# Uncharacterized protein (A0A1X7YIG0), Zea mays

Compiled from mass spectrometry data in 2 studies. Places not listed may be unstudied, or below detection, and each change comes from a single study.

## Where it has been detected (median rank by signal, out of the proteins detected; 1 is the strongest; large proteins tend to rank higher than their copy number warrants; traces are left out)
• leaf; rank 610 of 1700 (1 study)
• embryo; rank 1000 of 1700 (1 study)

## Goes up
• leaves of drought-sensitive popcorn inbred line L61 (Zea mays var. everta) | water stress vs well-watered | 2.3× (n=3)